Title: Ccl12 – C-C motif chemokine 12, Mus musculus

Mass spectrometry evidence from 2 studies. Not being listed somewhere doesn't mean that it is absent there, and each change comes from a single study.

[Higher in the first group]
• immortalized bone marrow-derived macrophages (iBMDMs) from mouse | LPS (200 ng/ml, 8 h) vs untreated | quantified only in LPS (n=4)
• macrophages differentiated in culture from mouse Hoxb8 progenitors with M-CSF | LPS (100 ng/ml, 24 h) vs untrained | 7.2-fold (n=4)
• macrophages differentiated in culture from mouse Hoxb8 progenitors with M-CSF | poly(I:C) (10 µg/ml, 24 h) vs untrained | 7-fold (n=4)

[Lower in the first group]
• immortalized bone marrow-derived macrophages (iBMDMs) from mouse | norbergenin (50 µM, 1 h) pretreatment before LPS vs LPS alone | quantified only in LPS (n=4)